**rpl9 (60S ribosomal protein L9) in Salmo salar**

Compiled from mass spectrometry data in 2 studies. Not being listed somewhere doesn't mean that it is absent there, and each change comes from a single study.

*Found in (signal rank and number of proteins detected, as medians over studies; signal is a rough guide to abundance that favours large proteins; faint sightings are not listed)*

- pituitary gland	rank 410 of 9400 (1 study)
- telencephalon	rank 1100 of 9700 (1 study)
- medulla oblongata	rank 1500 of 9100 (1 study)
- skin mucus	rank 470 of 860 (1 study)
- optic tectum	rank 1800 of 9400 (1 study)
- cerebellum	rank 2300 of 9300 (1 study)